== Hypsibius exemplaris BV898_11123 (40S ribosomal protein S21) ==

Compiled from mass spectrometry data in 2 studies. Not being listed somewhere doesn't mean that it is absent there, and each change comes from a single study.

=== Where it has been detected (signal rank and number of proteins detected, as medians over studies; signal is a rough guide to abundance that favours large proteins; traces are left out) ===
• whole organism [rank 430 of 2700 (1 study)]
• whole body [rank 540 of 2000 (1 study)]

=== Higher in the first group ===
• whole adult Hypsibius exemplaris tardigrades; 500 Gy gamma irradiation with 18 h recovery vs untreated: 1.8-fold (n=3)